ODF2 – Outer dense fiber protein 2 in Bos taurus

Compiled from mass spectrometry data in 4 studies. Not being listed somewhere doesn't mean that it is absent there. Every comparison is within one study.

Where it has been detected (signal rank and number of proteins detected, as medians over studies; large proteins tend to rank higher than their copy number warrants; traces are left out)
- sperm: no. 8 of 1700 (3 studies, 3 to 11)
- myoblasts: no. 2200 of 4800 (1 study)

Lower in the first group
- conventional differentiation medium vs undifferentiated myoblasts in myoblast medium [primary bovine myoblast lines derived from skeletal muscle and expanded in culture]: 1.7× (n=2)